N1-Acetylspermine

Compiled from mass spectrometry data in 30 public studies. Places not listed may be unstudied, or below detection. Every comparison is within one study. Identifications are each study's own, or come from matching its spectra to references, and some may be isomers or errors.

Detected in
feces (Homo sapiens); 4 studies
feces (microbial community with Homo sapiens); 2 studies
head (Drosophila melanogaster); 1 study
peripheral blood myeloid cells (Homo sapiens); 1 study
tumor-infiltrating myeloid cells (Homo sapiens); 1 study
vaginal fluid (Homo sapiens); 1 study
blood (Homo sapiens); 1 study
sputum (Homo sapiens); 1 study
SNU-668 cells (Homo sapiens); 1 study
pancreas (Homo sapiens); 1 study
keratinocytes (Homo sapiens); 1 study
melanoma cells (Homo sapiens); 1 study
liver (Homo sapiens); 1 study
urine (Homo sapiens); 1 study
thyroid (Homo sapiens); 1 study
multiple myeloma cells (Homo sapiens); 1 study
glioblastoma cells (Homo sapiens); 1 study
liver (Macaca fascicularis); 1 study
hepatic portal vein serum (Macaca fascicularis); 1 study
tumor interstitial fluid (Mus musculus); 1 study
feces (Mus musculus with Clostridia); 1 study
cecal contents (Mus musculus); 1 study
cecal contents (Mus musculus with Clostridioides difficile); 1 study
blood serum (Mus musculus); 1 study
microglia (Mus musculus); 1 study
rumen fluid (Ovis aries); 1 study
colon (Rattus norvegicus); 1 study
gut (microbial community with Mus musculus); 1 study
feces (microbial community with Canis lupus); 1 study

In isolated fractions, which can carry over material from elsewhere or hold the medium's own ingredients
cultured cells, culture medium (Veillonella parvula); 1 study

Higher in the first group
cecal content of cefoperazone-treated adult C57BL/6 mice; 24 h after C. difficile challenge vs before challenge: 2.5× (n=7)
cecal content of cefoperazone-treated adult C57BL/6 mice; 30 h after C. difficile challenge vs before challenge: 4× (n=7)
urine of patients with lung cancer; last week before death vs more than 12 weeks before death: 1.6× (n=25)

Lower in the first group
stool of healthy adult volunteers; vegan diet vs omnivore diet: 5.3× (n=8)